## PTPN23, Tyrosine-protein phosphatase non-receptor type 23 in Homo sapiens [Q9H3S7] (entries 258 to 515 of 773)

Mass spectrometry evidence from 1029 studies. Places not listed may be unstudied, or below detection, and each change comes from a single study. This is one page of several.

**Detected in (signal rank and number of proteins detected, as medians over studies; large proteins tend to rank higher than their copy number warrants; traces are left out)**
• olfactory neuroepithelial cells | #1300 of 2900 (1 study)
• glioma stem cells | #2100 of 7000 (3 studies, 1500 to 2900)
• COR-L24 cells | #2300 of 8500 (1 study)
• 92-1 cells | #1400 of 2900 (1 study)
• SK-N-SH cells (Homo sapiens with Severe acute respiratory syndrome coronavirus 2) | #1700 of 4600 (1 study)
• myoblasts (Homo sapiens with Zika virus) | #1400 of 3300 (1 study)
• KM12C cells | #2100 of 6800 (1 study)
• gingival fibroblasts (Homo sapiens with Human alphaherpesvirus 1) | #1800 of 5200 (1 study)
• MKN45 cells | #1200 of 2400 (1 study)
• K562 cells | #2000 of 6200 (20 studies, middle half 1300 to 2500)
• intestine | #1300 of 2600 (1 study)
• differentiated neural progenitor cells | #1900 of 5900 (1 study)
• pancreas | #1700 of 4500 (5 studies, 1600 to 2000)
• CHME3 cells | #1600 of 3800 (1 study)
• DKFZ-BT40 cells | #1900 of 5600 (1 study)
• transplanted colon organoids | #1700 of 4700 (1 study)
• EA.hy926 cells | #2300 of 7900 (2 studies, 1800 to 2800)
• A-498 cells | #2200 of 7400 (1 study)
• anterior lens capsule | #1900 of 5500 (1 study)
• honeycomb cyst airway | #1500 of 3500 (1 study)
• colon | #1700 of 4400 (6 studies, 950 to 2600)
• breast tumor | #1700 of 4400 (6 studies, 1200 to 2900)
• Mast97 cells | #2400 of 8700 (1 study)
• RPE1 cells | #1700 of 4600 (3 studies, 1400 to 2300)
• KM12 cells | #1700 of 4300 (1 study)
• RMG-1 cells | #1300 of 2500 (1 study)
• umbilical vein endothelial cells | #1900 of 5600 (4 studies, 1100 to 2400)
• bone marrow mesenchymal stromal cells | #1800 of 4800 (2 studies, 1300 to 2300)
• HEL92.1.7 cells | #2000 of 5800 (1 study)
• PNT1A cells | #1900 of 5300 (1 study)
• 22Rv1 cells | #2000 of 5600 (6 studies, 1100 to 2600)
• H4 cells | #1900 of 5100 (1 study)
• temporal lobe | #1600 of 3800 (1 study)
• SW480 cells | #2200 of 6900 (7 studies, 1200 to 2900)
• H9 embryonic stem cells | #1800 of 4600 (1 study)
• SH-SY5Y cells | #2200 of 7300 (14 studies, middle half 1600 to 2500)
• Calu-3 cells (Homo sapiens with Severe acute respiratory syndrome coronavirus 2) | #2300 of 7400 (4 studies, 920 to 2600)
• nasal epithelium ALI culture | #1700 of 4300 (1 study)
• occipital cortex | #1600 of 3800 (1 study)
• SeAx cells | #1600 of 3500 (1 study)
• DU145 cells | #2100 of 6200 (2 studies, 1800 to 2400)
• TT cells | #2400 of 8100 (1 study)
• UM-UC-3 cells | #1900 of 5200 (1 study)
• vertebra bone marrow | #2000 of 5400 (1 study)
• NCH82 cells | #1400 of 2600 (1 study)
• tonsil | #1600 of 3600 (2 studies, 1200 to 2000)
• trophectoderm stem cells | #1500 of 3000 (1 study)
• VL-17A cells | #2100 of 6100 (1 study)
• MD55A3 cells | #2300 of 7700 (1 study)
• glioblastoma stem cells | #1600 of 3400 (1 study)
• SNU-387 cells | #2100 of 6300 (2 studies, 1200 to 3100)
• prostate tumor orthograft (Homo sapiens with Mus musculus) | #1500 of 3000 (1 study)
• HCT116 cells | #2000 of 5700 (28 studies, middle half 1400 to 2400)
• Caco-2 cells (Homo sapiens with Severe acute respiratory syndrome coronavirus 2) | #2000 of 5200 (3 studies, 1500 to 2500)
• meibomian gland carcinoma cells | #1700 of 3800 (1 study)
• kidney | #1800 of 4200 (4 studies, 1300 to 1900)
• Panc-1 cells | #2200 of 6600 (5 studies, 1800 to 4000)
• tear fluid | #1500 of 3200 (2 studies, 1400 to 1700)
• lung microvascular endothelial cells | #1800 of 4600 (1 study)
• aortic endothelial cells | #2100 of 6100 (2 studies, 1500 to 2800)
• MCF-7 cells | #2000 of 5600 (24 studies, middle half 1400 to 2700)
• left atrium | #2000 of 5300 (1 study)
• nasal epithelium ALI culture (Homo sapiens with Severe acute respiratory syndrome coronavirus 2) | #1800 of 4300 (1 study)
• proximal tubular epithelial cells | #2200 of 6400 (1 study)
• esophagus | #2100 of 5800 (3 studies, 1600 to 2200)
• Jurkat cells | #2300 of 6700 (12 studies, middle half 1800 to 2700)
• Calu-3 cells | #2400 of 7400 (2 studies, 2100 to 2600)
• SK-BR-3 cells | #2100 of 5600 (3 studies, 1400 to 3100)
• metastatic pancreatic ductal adenocarcinoma tumor | #2300 of 7000 (1 study)
• Huh7 cells | #2400 of 7500 (8 studies, middle half 1800 to 3200)
• granulosa cells | #2000 of 5200 (2 studies, 1900 to 2100)
• brainstem organoids | #1500 of 3000 (1 study)
• right atrium | #2000 of 5200 (2 studies, 1900 to 2200)
• MCF10A cells | #2300 of 6800 (6 studies, 1400 to 3400)
• SW620 cells | #2300 of 6700 (4 studies, 2100 to 2800)
• PSN1 cells | #2600 of 8900 (1 study)
• meningioma | #1300 of 2100 (1 study)
• skin tumor | #2300 of 6500 (1 study)
• dermal fibroblasts | #2100 of 5700 (9 studies, middle half 1900 to 2800)
• KM12SM cells | #2300 of 6700 (1 study)
• LNCaP cells | #2200 of 6100 (6 studies, 1900 to 3400)
• frontal cortex | #1800 of 3900 (4 studies, 1300 to 2400)
• iPSC-derived macrophages | #1900 of 4500 (4 studies, 1700 to 2100)
• middle temporal gyrus | #1600 of 3200 (1 study)
• substantia nigra | #2000 of 5000 (2 studies, 1900 to 2200)
• DLD-1 cells | #1800 of 4200 (8 studies, middle half 1600 to 2200)
• coronary artery smooth muscle cells | #1700 of 3600 (2 studies, 1500 to 1900)
• skin | #1800 of 4200 (6 studies, 1300 to 2600)
• A549 cells (Homo sapiens with Severe acute respiratory syndrome coronavirus 2) | #2200 of 6000 (2 studies, 2100 to 2300)
• Purkinje cells | #1700 of 3400 (1 study)
• Mono-Mac-6 cells | #2200 of 6000 (1 study)
• endothelial colony forming cells | #2600 of 8300 (1 study)
• white matter | #1700 of 3600 (3 studies, 1300 to 1800)
• heart | #1700 of 3600 (2 studies, 780 to 2700)
• iris | #1500 of 2800 (1 study)
• WI-38 cells | #1400 of 2500 (1 study)
• SK-MEL-2 cells | #2300 of 6600 (1 study)
• THP-1 macrophages | #2200 of 5500 (7 studies, 880 to 3100)
• OKF6/TERT1 cells | #1900 of 4100 (1 study)
• blood outgrowth endothelial cells | #2600 of 8300 (1 study)
• sperm | #1900 of 4500 (6 studies, 1000 to 3300)
• HFF-1 cells (Homo sapiens with Monkeypox virus) | #1600 of 3000 (1 study)
• skin-derived mast cells | #1900 of 4100 (1 study)
• liver | #2100 of 5000 (10 studies, middle half 2000 to 2500)
• kidney endothelial cells | #2700 of 8500 (1 study)
• cardiac endothelial cells | #2700 of 8400 (1 study)
• HAP1 cells | #2500 of 7100 (10 studies, middle half 1800 to 3300)
• A549 cells (Homo sapiens with Influenza A virus) | #2500 of 7100 (4 studies, 1700 to 2800)
• ML-2 cells | #2200 of 5800 (1 study)
• lung endothelial cells | #2700 of 8500 (1 study)
• colorectal tumor | #2300 of 6100 (3 studies, 2200 to 2600)
• SW480 and SW620 cells | #1800 of 3700 (1 study)
• cerebellum | #1800 of 3700 (5 studies, 960 to 2200)
• mature monocyte-derived dendritic cells (Homo sapiens with human herpesvirus 1) | #1800 of 3800 (1 study)
• liver endothelial cells | #2700 of 8400 (1 study)
• iPSC-derived cardiomyocytes | #2300 of 6200 (5 studies, 2000 to 3700)
• OVCAR-3 cells | #2700 of 8700 (2 studies, 2300 to 3200)
• platelets | #1800 of 3500 (4 studies, 840 to 2200)
• JeKo-1 cells | #2200 of 5500 (1 study)
• N/TERT keratinocytes | #2000 of 4700 (1 study)
• NCI-H2030 cells | #2200 of 5600 (2 studies, 1400 to 3100)
• H1299 cells | #2500 of 7300 (3 studies, 2200 to 2800)
• sensorimotor cortex | #1700 of 3200 (1 study)
• pelvis bone marrow | #2200 of 5500 (1 study)
• A549 cells | #2400 of 6500 (24 studies, middle half 1800 to 2800)
• RPTEC/TERT1 cells | #1700 of 3300 (2 studies, 1600 to 1800)
• Huh7 cells (Homo sapiens with Severe acute respiratory syndrome coronavirus 2) | #2300 of 5900 (2 studies, 2000 to 2500)
• ileum | #1800 of 3500 (1 study)
• cardiac organoids | #2200 of 5200 (2 studies, 2100 to 2200)
• 293T cells | #2600 of 7600 (1 study)
• HT-1080 cells | #2100 of 5000 (5 studies, 1300 to 2600)
• brain endothelial cells | #2800 of 8500 (1 study)
• CD4+CCR6+ T cells | #2100 of 5000 (1 study)
• H1944 cells | #1500 of 2700 (1 study)
• astrocytes (Homo sapiens with Severe acute respiratory syndrome coronavirus 2) | #2200 of 5600 (1 study)
• U937 cells | #2300 of 5800 (5 studies, 1800 to 3000)
• 293T cells (Homo sapiens with Severe acute respiratory syndrome coronavirus 2) | #2600 of 7600 (1 study)
• meninges | #1700 of 3100 (1 study)
• ME-1 cells | #2300 of 5800 (1 study)
• ChiPS4 cells | #1900 of 3900 (1 study)
• HaCaT cells | #2600 of 7100 (4 studies, 2300 to 3200)
• neural stem cells | #2800 of 8400 (2 studies, 2700 to 2800)
• monocyte-derived macrophages | #2300 of 5700 (5 studies, 1500 to 3000)
• SCaBER cells | #2200 of 5400 (1 study)
• HepAD38 cells | #2000 of 4400 (1 study)
• exocrine pancreas | #2300 of 5800 (2 studies, 1900 to 2700)
• trophoblast stem cells | #2200 of 5200 (2 studies, 1400 to 3000)
• dorsolateral prefrontal cortex | #1600 of 2800 (1 study)
• iPSC-derived astrocytes | #2500 of 6800 (4 studies, 2000 to 3100)
• SW48 cells | #1800 of 3400 (1 study)
• paraganglioma | #1800 of 3500 (1 study)
• PL-21 cells | #2300 of 5700 (1 study)
• astrocytes (Homo sapiens with Human immunodeficiency virus 1 with Severe acute respiratory syndrome coronavirus 2) | #2300 of 5600 (1 study)
• limbal epithelial stem cells | #2000 of 4100 (1 study)
• small airway | #1600 of 2600 (1 study)
• OECM-1 cells | #2500 of 6700 (1 study)
• HBEC3-KT cells | #2100 of 4600 (1 study)
• NB4 cells | #2200 of 4900 (2 studies, 2000 to 2400)
• DAOY cells | #2400 of 5900 (2 studies, 2400 to 2500)
• pluripotent stem cell-derived neurons | #2000 of 4100 (1 study)
• MM.1S cells | #2400 of 5900 (7 studies, 990 to 3500)
• SET-2 cells | #2400 of 5900 (1 study)
• lung adenocarcinoma cells | #2600 of 7100 (2 studies, 2400 to 2900)
• Flp-In T-REx 293 cells | #2900 of 8300 (1 study)
• MO3.13 cells | #1800 of 3100 (1 study)
• H441 cells | #2800 of 7600 (3 studies, 1100 to 3000)
• LN-18 cells | #1500 of 2300 (1 study)
• stem cell-derived cardiomyocyte aggregates | #2000 of 4000 (1 study)
• colon mucosa | #2100 of 4200 (3 studies, 1600 to 2200)
• THP-1 cells | #2400 of 5900 (13 studies, middle half 2100 to 2700)
• mature monocyte-derived dendritic cells | #2000 of 3800 (1 study)
• Huh1 cells | #2400 of 5900 (2 studies, 1600 to 3300)
• iPSC-derived cardiomyocyte differentiation culture | #2100 of 4400 (1 study)
• aortic valve | #2000 of 3800 (1 study)
• iPS cells | #2100 of 4300 (3 studies, 1800 to 2800)
• iPSC-derived neurons | #2600 of 6800 (6 studies, 1700 to 3300)
• lymphoma cell lines | #3100 of 9100 (1 study)
• tumor pericytes | #2400 of 5600 (1 study)
• OCI-AML5 cells | #2500 of 5900 (1 study)
• HEK293T cells | #2600 of 6300 (30 studies, middle half 2000 to 2900)
• dental pulp stem cells | #2100 of 4400 (1 study)
• NBL-S cells | #2000 of 3900 (1 study)
• olfactory bulb | #1800 of 3000 (2 studies, 1400 to 2200)
• cardiac fibroblasts | #1600 of 2400 (1 study)
• brain organoids (Homo sapiens with Oropouche virus) | #2400 of 5200 (1 study)
• SIG-M5 cells | #2500 of 5800 (1 study)
• uterine fluid | #1600 of 2400 (1 study)
• iPSC-derived cardiac cells | #2700 of 6800 (1 study)
• SiHa cells (Homo sapiens with Human papillomavirus type 16) | #2000 of 3900 (1 study)
• monocyte-derived mature dendritic cells | #2000 of 3900 (1 study)
• gastric cancer cell lines | #2800 of 7500 (1 study)
• craniopharyngioma | #2000 of 3600 (1 study)
• MKL-1 cells (Homo sapiens with Merkel cell polyomavirus) | #2000 of 3900 (1 study)
• ABC-1 cells | #1900 of 3300 (1 study)
• memory T cells | #2400 of 5500 (1 study)
• iPSC-derived midbrain progenitor cells | #2700 of 6700 (1 study)
• enteroids | #2600 of 6300 (1 study)
• HEK293T cells (Homo sapiens with Severe acute respiratory syndrome coronavirus 2) | #2400 of 5200 (1 study)
• KG-1a cells | #2600 of 6000 (1 study)
• Panc 10.05 cells | #2400 of 5500 (1 study)
• motor cortex | #1800 of 3000 (1 study)
• HUVEC | #2700 of 6500 (5 studies, 1800 to 3500)
• HEK293 Flp-In cells | #3100 of 8400 (1 study)
• A673 cells | #2600 of 5900 (2 studies, 1800 to 3400)
• monocyte-derived mature dendritic cells (Homo sapiens with Human alphaherpesvirus 1) | #2100 of 3900 (1 study)
• PLB-985 cells | #2600 of 5900 (1 study)
• RS4;11 cells | #2600 of 5800 (1 study)
• NCI-H292 cells | #2600 of 6000 (1 study)
• A549 cells (Homo sapiens with Human adenovirus C serotype 5) | #2500 of 5600 (1 study)
• epithelium overlying fibroblastic foci | #1700 of 2500 (1 study)
• HPNE cells | #2400 of 4900 (1 study)
• SD-1 cells | #2500 of 5700 (1 study)
• aortic smooth muscle cells | #2400 of 5300 (1 study)
• spleen | #1900 of 3200 (1 study)
• keratinocytes | #2100 of 4000 (5 studies, 1800 to 2700)
• pancreatic cancer cells | #2700 of 6300 (3 studies, 2500 to 2900)
• 143B cells | #2300 of 4500 (1 study)
• KG-1 cells | #2600 of 6000 (1 study)
• SNU-C5 cells (Homo sapiens with Escherichia coli) | #3300 of 9100 (1 study)
• NT2-D1 cells | #2400 of 4800 (1 study)
• RD cells | #3000 of 7700 (2 studies, 2800 to 3200)
• Ramos cells | #2500 of 5500 (4 studies, 580 to 3400)
• urinary bladder | #2300 of 4600 (1 study)
• HaCaT cells (Homo sapiens with Human alphaherpesvirus 1) | #2600 of 5800 (1 study)
• microglia | #2900 of 7200 (1 study)
• MM6 cells | #2600 of 5900 (1 study)
• OV81.2 cells | #2900 of 7200 (1 study)
• lung tumor | #2400 of 4700 (5 studies, 890 to 2800)
• SK-HEP-1 cells | #2100 of 3600 (1 study)
• BxPC-3 cells | #2000 of 3400 (2 studies)
• OCI-AML2 cells | #2700 of 6100 (1 study)
• induced hepatocytes | #2600 of 5900 (1 study)
• ERα-CALUX cells | #2400 of 4700 (1 study)
• pancreatic tumor epithelium | #2000 of 3200 (1 study)
• neural progenitor cells | #3000 of 7300 (3 studies, 2600 to 3500)
• QBI-293 cells | #2900 of 7000 (1 study)
• LS174T cells | #2400 of 4700 (2 studies, 1800 to 3000)
• OCI-AML3 cells | #2500 of 5200 (2 studies)
• prostate cancer cells | #3400 of 9600 (1 study)
• BT40 cells | #2400 of 4600 (1 study)
• MOLT-4 cells | #2600 of 5600 (2 studies, 2400 to 2800)
• HCT-15 cells | #2700 of 5900 (2 studies, 2400 to 2900)
• monocytes | #2200 of 3900 (1 study)
• ECRF24 cells | #2000 of 3300 (1 study)
• MV4-11 cells | #2900 of 6700 (5 studies, 2600 to 3300)
• neurons | #2700 of 5800 (1 study)
• EOL-1 cells | #2700 of 5900 (1 study)
• AGS cells | #2600 of 5300 (3 studies, 2300 to 2700)
• HEL cells | #2600 of 5500 (1 study)
• differentiated neurons | #2000 of 3200 (1 study)
• KGN cells | #2300 of 4100 (3 studies, 1500 to 2500)
• double-positive cells | #2700 of 5800 (1 study)
• A431 cells | #3200 of 8000 (2 studies, 2500 to 3800)
• mature monocyte-derived dendritic cells (Homo sapiens with human herpesvirus 2) | #2200 of 3800 (1 study)
• colorectal adenoma | #2600 of 5200 (2 studies)
• SNU-C5 cells | #3200 of 8000 (1 study)
• astrocytes | #2500 of 4800 (2 studies, 2200 to 2800)
• blood | #2100 of 3400 (1 study)